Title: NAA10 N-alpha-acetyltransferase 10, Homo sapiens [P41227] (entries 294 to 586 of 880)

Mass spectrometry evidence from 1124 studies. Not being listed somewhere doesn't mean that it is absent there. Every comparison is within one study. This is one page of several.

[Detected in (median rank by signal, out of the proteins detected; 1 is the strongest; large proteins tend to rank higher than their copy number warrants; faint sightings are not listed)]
• H1688 cells	rank 950 of 2200 (1 study)
• Ewing sarcoma xenograft tumors (Homo sapiens with Mus musculus)	rank 1500 of 5600 (1 study)
• PNT1A cells	rank 1500 of 5300 (1 study)
• HFFF2 cells (Homo sapiens with Human betaherpesvirus 5)	rank 1700 of 6800 (1 study)
• MEL202 R625G-DEG cells	rank 1800 of 7900 (1 study)
• Burkitt lymphoma tumor	rank 1400 of 4900 (1 study)
• SUIT-2 cells	rank 980 of 2300 (2 studies, 750 to 1200)
• OVCAR-8 cells	rank 1600 of 6000 (1 study)
• AsPC-1 cells	rank 1500 of 5300 (2 studies, 1200 to 1800)
• naive T cells	rank 1500 of 5400 (1 study)
• kidney endothelial cells	rank 1900 of 8500 (1 study)
• HEL cells	rank 1500 of 5500 (1 study)
• memory T cells	rank 1500 of 5500 (1 study)
• hESC-derived organoids	rank 1800 of 7200 (1 study)
• aortic smooth muscle cells	rank 1500 of 5300 (1 study)
• MDA-MB-415 cells	rank 1300 of 4000 (1 study)
• pericytes (Homo sapiens with Human immunodeficiency virus 1 with Severe acute respiratory syndrome coronavirus 2)	rank 1700 of 6500 (1 study)
• decidua	rank 920 of 1900 (1 study)
• LS180 cells	rank 2200 of 11000 (1 study)
• SK-N-SH cells (Homo sapiens with Severe acute respiratory syndrome coronavirus 2)	rank 1400 of 4600 (1 study)
• JJN-3 cells	rank 1900 of 8400 (1 study)
• Caco-2 cells (Homo sapiens with Severe acute respiratory syndrome coronavirus 2)	rank 1500 of 5100 (4 studies, 1300 to 1800)
• SupT1 cells	rank 1000 of 2300 (1 study)
• embryoid bodies	rank 1800 of 7200 (1 study)
• pancreatic cancer cells	rank 1700 of 6300 (3 studies, 800 to 2500)
• MCF7 and T47D cells	rank 1800 of 7400 (1 study)
• low-grade serous ovarian carcinoma cell lines	rank 1600 of 5500 (1 study)
• RCC4 cells	rank 1700 of 6300 (1 study)
• RC-K8 cells	rank 1900 of 7800 (1 study)
• microglia	rank 1800 of 7200 (1 study)
• KGN cells	rank 1400 of 4100 (3 studies, 1200 to 2100)
• A549 cells (Homo sapiens with Human adenovirus C serotype 5)	rank 1600 of 5600 (1 study)
• WaGa cells (Homo sapiens with Merkel cell polyomavirus)	rank 1400 of 4200 (1 study)
• OV231 cells	rank 1800 of 7200 (1 study)
• pericytes	rank 1700 of 6500 (1 study)
• naive B cells	rank 1200 of 3300 (2 studies, 1100 to 1300)
• MCF-7 cells	rank 1500 of 5000 (27 studies, middle half 1100 to 1800)
• GP2d cells	rank 1700 of 6200 (1 study)
• MKL-1 cells (Homo sapiens with Merkel cell polyomavirus)	rank 1400 of 3900 (1 study)
• prostate cancer organoids	rank 1800 of 7100 (1 study)
• liver sinusoidal endothelial cells	rank 1800 of 6800 (1 study)
• dermal microvascular endothelial cells	rank 1800 of 6700 (2 studies, 1700 to 1900)
• tonsil	rank 1500 of 5000 (1 study)
• enteroids	rank 1700 of 6300 (1 study)
• gastric cancer cell lines	rank 1900 of 7500 (1 study)
• foreskin fibroblasts	rank 1600 of 5100 (2 studies, 1400 to 1700)
• NCI-H292 cells	rank 1700 of 6000 (1 study)
• NCM460 cells	rank 800 of 1300 (1 study)
• DKFZ-BT40 cells	rank 1600 of 5600 (1 study)
• SK-MEL-239 cells	rank 1500 of 4700 (1 study)
• NCI-H929 cells	rank 2000 of 8500 (1 study)
• coronary artery endothelial cells	rank 1500 of 4700 (3 studies, 1100 to 1700)
• pluripotent stem cells	rank 1700 of 5600 (1 study)
• cytotrophoblast progenitor cells	rank 1200 of 2900 (1 study)
• MelJuSo cells	rank 1600 of 5000 (2 studies, 1300 to 1900)
• ChiPS4 cells	rank 1400 of 3900 (1 study)
• induced regulatory T cells	rank 1300 of 3500 (1 study)
• SK-N-SH cells (Homo sapiens with Japanese encephalitis virus)	rank 1300 of 3200 (1 study)
• pericytes (Homo sapiens with Severe acute respiratory syndrome coronavirus 2)	rank 1800 of 6500 (1 study)
• liver endothelial cells	rank 2000 of 8400 (1 study)
• SK-N-SH cells (Homo sapiens with West Nile virus)	rank 1300 of 3200 (1 study)
• cerebral organoids	rank 1800 of 6500 (6 studies, 1300 to 2800)
• IMR-32 cells	rank 1300 of 3200 (1 study)
• iPSC-derived astrocytes (Homo sapiens with JC polyomavirus)	rank 1900 of 7600 (1 study)
• HUVEC-CS cells	rank 1700 of 5900 (1 study)
• cardiac endothelial cells	rank 2100 of 8400 (1 study)
• AC16 cells	rank 1800 of 6500 (2 studies)
• SCaBER cells	rank 1700 of 5400 (1 study)
• HUVEC	rank 1800 of 6300 (6 studies, 1300 to 2100)
• OCI-Ly1 cells	rank 2000 of 7900 (1 study)
• skeletal muscle fibers	rank 1300 of 3200 (1 study)
• MRC-5 cells (Homo sapiens with Simian adenovirus Y25 with Severe acute respiratory syndrome coronavirus 2)	rank 1800 of 5900 (1 study)
• brainstem organoids	rank 1200 of 3000 (1 study)
• EA.hy926 cells	rank 2000 of 7900 (2 studies, 1800 to 2200)
• low-density neutrophils	rank 1300 of 3200 (1 study)
• Patu-T cells	rank 1200 of 2800 (1 study)
• LS174T cells	rank 1600 of 4700 (2 studies, 1100 to 2100)
• BT-474 cells	rank 1800 of 5800 (4 studies, 690 to 3100)
• endothelial cells	rank 1500 of 4300 (1 study)
• HCCLM3 cells	rank 1800 of 5800 (1 study)
• RD cells	rank 2000 of 7700 (2 studies, 1900 to 2200)
• mature monocyte-derived dendritic cells	rank 1400 of 3800 (1 study)
• hTERT RPE-1 cells	rank 2000 of 7100 (3 studies, 1000 to 2200)
• U2OS cells	rank 1900 of 6400 (15 studies, middle half 1100 to 2500)
• iPSC-derived cardiomyocytes	rank 1800 of 6000 (7 studies, 980 to 3000)
• THP-1 macrophages (Homo sapiens with Vaccinia virus)	rank 2000 of 7200 (1 study)
• pancreatic neuroendocrine neoplasm	rank 2000 of 7000 (1 study)
• head and neck squamous cell carcinoma tumor	rank 2200 of 9200 (1 study)
• keratinocytes	rank 1500 of 4100 (6 studies, 880 to 2100)
• TIG-3 cells	rank 1900 of 6700 (1 study)
• mature monocyte-derived dendritic cells (Homo sapiens with human herpesvirus 1)	rank 1400 of 3800 (1 study)
• aortic endothelial cells	rank 1800 of 6100 (2 studies, 1800 to 1900)
• blastocyst	rank 1800 of 5800 (1 study)
• blood outgrowth endothelial cells	rank 2200 of 8300 (1 study)
• BeWo b30 cells	rank 1500 of 4000 (1 study)
• SGBS preadipocytes	rank 1200 of 2600 (1 study)
• 2102Ep cells	rank 1300 of 3200 (1 study)
• induced neurons	rank 2100 of 7600 (3 studies, 1700 to 2600)
• SK-OV-3 cells	rank 1500 of 3900 (3 studies, 680 to 2800)
• HEK293 Flp-In cells	rank 2200 of 8400 (1 study)
• TT cells	rank 2100 of 8100 (1 study)
• pluripotent stem cell-derived neurons	rank 1500 of 4100 (1 study)
• DLD-1 cells	rank 1600 of 4600 (7 studies, 860 to 2300)
• cholangiocytes	rank 2100 of 7500 (1 study)
• HD-MB03 cells	rank 1600 of 4300 (2 studies, 890 to 2300)
• cancer-associated fibroblasts	rank 2000 of 6700 (2 studies)
• lentoid bodies	rank 2200 of 8700 (1 study)
• meibomian gland carcinoma cells	rank 1500 of 3800 (1 study)
• HFFF2 cells	rank 2000 of 6700 (1 study)
• HFFF-TERT fibroblasts (Homo sapiens with human cytomegalovirus)	rank 1800 of 5800 (1 study)
• T47D cells	rank 1600 of 4300 (8 studies, middle half 1300 to 1700)
• CD8+ T cells	rank 1200 of 2600 (3 studies, 990 to 1300)
• PeTa cells	rank 1500 of 3700 (1 study)
• diffuse intrinsic pontine glioma cells	rank 1400 of 3300 (1 study)
• cultured adipocytes	rank 1900 of 6000 (1 study)
• SNU-387 cells	rank 1900 of 6300 (2 studies, 1600 to 2300)
• JHOC-5 cells	rank 2000 of 6900 (2 studies, 1600 to 2400)
• endothelial colony forming cells	rank 2200 of 8300 (1 study)
• iPSC-derived cardiomyocyte differentiation culture	rank 1600 of 4400 (1 study)
• Huh7 cells (Homo sapiens with Severe acute respiratory syndrome coronavirus 2)	rank 1900 of 5900 (2 studies, 1400 to 2400)
• CD4+ CAR-T cells	rank 1800 of 5100 (1 study)
• C-33 A cells	rank 910 of 1400 (1 study)
• pancreatic stellate cells	rank 1300 of 2600 (2 studies, 510 to 2000)
• C3A cells	rank 1400 of 3400 (1 study)
• myoblasts	rank 1300 of 2700 (2 studies, 1100 to 1500)
• dermal fibroblasts	rank 1900 of 5700 (9 studies, middle half 1500 to 2000)
• myoblasts (Homo sapiens with Zika virus)	rank 1400 of 3300 (1 study)
• AC16 cells (Homo sapiens with Severe acute respiratory syndrome coronavirus 2)	rank 1600 of 4400 (1 study)
• HMC3 cells	rank 2200 of 8100 (2 studies, 2000 to 2500)
• alveolar type 2 epithelial cells	rank 1300 of 2600 (1 study)
• PSN1 cells	rank 2400 of 8900 (1 study)
• HFF-1 cells (Homo sapiens with Human betaherpesvirus 5)	rank 1800 of 5100 (1 study)
• differentiated neural progenitor cells	rank 1900 of 5900 (1 study)
• monocyte-derived macrophages	rank 1900 of 5700 (7 studies, 1500 to 3100)
• adipose-derived stem cells	rank 1400 of 3100 (1 study)
• bone marrow mesenchymal stem cells	rank 1900 of 5500 (2 studies, 1700 to 2000)
• pancreatic β-like cell spheroids	rank 1200 of 2400 (1 study)
• CD4+CCR6+ T cells	rank 1800 of 5000 (1 study)
• monocyte-derived mature dendritic cells	rank 1600 of 3900 (1 study)
• vertebra bone marrow	rank 1900 of 5400 (1 study)
• OCI cells	rank 1400 of 2900 (1 study)
• iPSC-derived midbrain dopaminergic neurons	rank 2100 of 6800 (2 studies, 1400 to 2800)
• bone marrow mesenchymal progenitor cells	rank 1500 of 3500 (1 study)
• KM12L4a cells	rank 1900 of 5600 (1 study)
• HGEK-16 gingival keratinocytes (Homo sapiens with Aggregatibacter aphrophilus)	rank 1500 of 3300 (1 study)
• CD4+ T cells	rank 1800 of 5200 (4 studies, 1200 to 4400)
• acute myeloid leukemia cells	rank 1700 of 4300 (1 study)
• BT-20 cells	rank 2000 of 6000 (2 studies, 1300 to 2700)
• DKFZ-BT66 cells	rank 2000 of 5700 (1 study)
• ARPE-19 cells	rank 2100 of 6600 (2 studies, 2000 to 2200)
• SK-N-SH cells	rank 1500 of 3300 (1 study)
• articular chondrocytes	rank 2200 of 7200 (1 study)
• monocyte-derived mature dendritic cells (Homo sapiens with Human alphaherpesvirus 1)	rank 1600 of 3900 (1 study)
• pancreatic duct-like organoids	rank 1900 of 5200 (2 studies, 1600 to 2200)
• lung tumor	rank 2000 of 5700 (4 studies, 1600 to 2500)
• podocytes	rank 1300 of 2700 (2 studies, 1300 to 1400)
• skin tumor	rank 2100 of 6500 (1 study)
• neural stem cell spheroids	rank 1400 of 2600 (1 study)
• BxPC-3 cells	rank 1500 of 3400 (2 studies)
• choroid plexus organoids	rank 2100 of 6300 (1 study)
• Calu-3 cells (Homo sapiens with Severe acute respiratory syndrome coronavirus 2)	rank 2300 of 7400 (4 studies, 1600 to 3200)
• conventional CD4+ T cells	rank 1400 of 3000 (1 study)
• A673 cells	rank 2000 of 5900 (2 studies)
• THP-1 cells (Homo sapiens with Mycobacterium marinum)	rank 1500 of 3100 (1 study)
• peripheral blood AML blasts	rank 2000 of 5500 (1 study)
• thymus	rank 1500 of 3100 (1 study)
• exocrine pancreas parenchyma	rank 2000 of 5900 (1 study)
• SW480 and SW620 cells	rank 1600 of 3700 (1 study)
• colorectal tumor	rank 2100 of 6100 (3 studies, 1800 to 4200)
• PL45 cells	rank 1300 of 2500 (1 study)
• regulatory T cells	rank 1500 of 3100 (1 study)
• sperm	rank 2200 of 6800 (2 studies, 2100 to 2300)
• esophagus	rank 2000 of 5800 (3 studies, 1700 to 2300)
• iPSC-derived neurons	rank 2200 of 6800 (6 studies, 1300 to 4000)
• HGEK-16 gingival keratinocytes (Homo sapiens with Aggregatibacter aphrophilus with Aggregatibacter actinomycetemcomitans)	rank 1500 of 3300 (1 study)
• Hs 766T cells	rank 1300 of 2400 (2 studies, 1200 to 1400)
• CD34+ bone marrow cells	rank 1700 of 4100 (1 study)
• pelvis bone marrow	rank 2000 of 5500 (1 study)
• organotypic epidermis	rank 2200 of 6700 (1 study)
• CD3+ T cells	rank 1500 of 3100 (1 study)
• monocyte-derived mature dendritic cells (Homo sapiens with Human alphaherpesvirus 2)	rank 1700 of 3900 (1 study)
• osteoblasts	rank 2300 of 7100 (1 study)
• DU145 cells	rank 2100 of 6200 (2 studies, 1800 to 2500)
• LUHMES cells	rank 1900 of 4700 (2 studies, 1500 to 2300)
• PEO1 cells	rank 2200 of 6300 (1 study)
• HGEK-16 gingival keratinocytes	rank 1500 of 3100 (1 study)
• stem cell-derived cerebral organoids	rank 2100 of 5600 (1 study)
• stratum corneum	rank 1600 of 3500 (1 study)
• tumor interstitial fluid	rank 1300 of 2200 (1 study)
• stem cell-derived islets	rank 1900 of 4700 (1 study)
• monocytes	rank 1500 of 3000 (3 studies, 1400 to 1900)
• ovarian tumor	rank 2400 of 7300 (3 studies, 2200 to 2400)
• Huh7 cells (Homo sapiens with SARS coronavirus)	rank 2200 of 6500 (1 study)
• limbal epithelial stem cells	rank 1800 of 4100 (1 study)
• hTERT-BJ-5ta fibroblasts	rank 1400 of 2300 (1 study)
• lung microvascular endothelial cells	rank 1900 of 4600 (1 study)
• Flp-In T-REx 293 cells	rank 2600 of 8300 (1 study)
• HepG2 cells	rank 2300 of 6400 (18 studies, middle half 1600 to 3000)
• HepAD38 cells	rank 1900 of 4400 (1 study)
• iPSC-derived podocytes	rank 1700 of 3400 (1 study)
• umbilical cord blood	rank 1300 of 2200 (1 study)
• fibroblasts (Homo sapiens with Human betaherpesvirus 5)	rank 2400 of 6900 (1 study)
• peripheral blood mononuclear cells	rank 2200 of 6100 (4 studies, 1500 to 2900)
• NUGC cells	rank 1400 of 2200 (1 study)
• peripheral blood leukemia cells	rank 2100 of 5600 (3 studies, 1700 to 2300)
• high-grade glioma	rank 1900 of 4600 (1 study)
• bronchoalveolar lavage fluid	rank 1900 of 4600 (1 study)
• dental pulp stem cells	rank 1900 of 4400 (1 study)
• HFE145 cells	rank 1400 of 2400 (1 study)
• MKN45 cells	rank 1400 of 2400 (1 study)
• bone marrow mesenchymal stromal cells	rank 2200 of 5800 (1 study)
• synovial membrane	rank 2400 of 7000 (1 study)
• oral squamous cell carcinoma	rank 2000 of 4600 (1 study)
• jejunal enteroids	rank 2400 of 6700 (1 study)
• H1944 cells	rank 1500 of 2700 (1 study)
• ACH-3P cells	rank 1500 of 2600 (1 study)
• COR-L24 cells	rank 2700 of 8500 (1 study)
• platelets	rank 1800 of 3500 (3 studies, 1400 to 2400)
• colon goblet cells	rank 2400 of 6800 (1 study)
• transplanted colon organoids	rank 2000 of 4700 (1 study)
• ascending colon	rank 1400 of 2300 (1 study)
• mature monocyte-derived dendritic cells (Homo sapiens with human herpesvirus 2)	rank 1800 of 3800 (1 study)
• iPS cells	rank 1800 of 3800 (4 studies, 1500 to 2000)
• Mast97 cells	rank 2800 of 8700 (1 study)
• HGEK-16 gingival keratinocytes (Homo sapiens with Aggregatibacter actinomycetemcomitans)	rank 1700 of 3300 (1 study)
• urothelial tumoroids	rank 1900 of 3800 (1 study)
• KM12 cells	rank 2200 of 5500 (2 studies, 1400 to 3000)
• medulloblastoma tumor	rank 2700 of 8300 (1 study)
• KYSE-270 cells	rank 2800 of 8300 (1 study)
• HSMM-C3 cells	rank 1900 of 4100 (1 study)
• OMM2.5 cells	rank 1800 of 3400 (1 study)
• AGS cells	rank 2200 of 5300 (3 studies, 1600 to 2600)
• iPSC-derived endothelial cells	rank 2500 of 6700 (1 study)
• SU.86.86 cells	rank 2700 of 7900 (1 study)
• tumor-associated macrophages	rank 2100 of 4700 (2 studies, 1500 to 2700)
• skull bone marrow	rank 2000 of 4300 (1 study)
• cardiac microtissues	rank 1600 of 2800 (1 study)
• B cells	rank 1700 of 2900 (3 studies, 1200 to 2400)
• coronary artery smooth muscle cells	rank 1900 of 3800 (1 study)
• iPSC-derived microglia	rank 2500 of 6700 (2 studies, 2500 to 2600)
• patient-derived glioblastoma cells	rank 2000 of 4100 (1 study)
• right atrium	rank 2300 of 5200 (2 studies, 2100 to 2500)
• hepatic progenitor cells	rank 1800 of 3400 (1 study)
• OMM2.3 cells	rank 1800 of 3300 (1 study)
• intestinal epithelial cell monolayers	rank 2300 of 5500 (1 study)
• retinal pigment epithelium	rank 2700 of 7100 (1 study)
• lung	rank 2700 of 7300 (4 studies, 1900 to 2900)
• synovial fibroblasts	rank 2500 of 6000 (1 study)
• neutrophils	rank 1700 of 2900 (3 studies, 750 to 2400)
• pelvis	rank 2400 of 5400 (1 study)
• bone marrow stromal stem cells	rank 1900 of 3700 (1 study)
• cartilage chondrocytes	rank 1800 of 3100 (1 study)
• iPSC-derived neuronal cells	rank 2800 of 7600 (1 study)
• brain organoids (Homo sapiens with Oropouche virus)	rank 2300 of 5200 (1 study)
• femoral artery	rank 1900 of 3600 (1 study)
• esophageal epithelium	rank 1600 of 2500 (1 study)
• SW1463 cells	rank 3000 of 8600 (1 study)
• myotubes	rank 1900 of 3500 (2 studies, 1100 to 2700)
• granulosa cells	rank 2000 of 4000 (4 studies, 1700 to 3500)
• MAST109 cells	rank 3000 of 8700 (1 study)
• Calu-3 cells	rank 2800 of 7400 (2 studies, 2500 to 3100)
• cardiac fibroblasts	rank 1800 of 3200 (2 studies, 1300 to 2400)
• KCNR cells	rank 3000 of 8700 (1 study)
• prefrontal cortex	rank 3000 of 8500 (1 study)
• placenta barrier model	rank 2700 of 7000 (1 study)
• proximal tubular epithelial cells	rank 2600 of 6400 (1 study)
• WI-38 cells	rank 1600 of 2500 (1 study)
• CA1 region of hippocampus	rank 2400 of 5300 (1 study)
• bone marrow plasma cells	rank 2100 of 3900 (1 study)
• intrahepatic cholangiocarcinoma cell lines	rank 1700 of 2700 (1 study)
• bone marrow	rank 2000 of 3800 (2 studies, 1300 to 2800)
• iPSC-derived neural cells	rank 3000 of 8300 (1 study)
• blood platelets	rank 2000 of 3700 (2 studies, 1800 to 2300)
• AML blasts	rank 2400 of 5000 (1 study)
• colon submucosa/wall	rank 1800 of 3000 (1 study)
• hepatic stellate cells	rank 2700 of 6400 (1 study)
• kidney organoids	rank 2200 of 4200 (1 study)
• WM239A cells	rank 2800 of 7200 (1 study)
• pleura	rank 2500 of 5500 (1 study)
• chronic lymphocytic leukemia cells	rank 2100 of 3800 (3 studies, 1200 to 2700)
• NT2-D1 cells	rank 2300 of 4800 (1 study)
• left atrium	rank 2400 of 5300 (1 study)
• NIH:OVCAR-3 cells	rank 2300 of 4900 (1 study)
• DAOY cells	rank 2600 of 5900 (2 studies, 1700 to 3400)
• 92-1 cells	rank 1800 of 2900 (1 study)
• urothelial tumor cells	rank 2100 of 3700 (1 study)
• vertebra	rank 2600 of 5700 (1 study)
• colon	rank 2300 of 4400 (5 studies, 1400 to 3100)
• white matter	rank 2200 of 4100 (2 studies, 920 to 3500)
• skin	rank 2400 of 4700 (5 studies, 940 to 2800)
• K029A cells	rank 2800 of 6600 (1 study)
• internal thoracic artery endothelial cells	rank 1900 of 3000 (1 study)
• RMG-1 cells	rank 1800 of 2500 (1 study)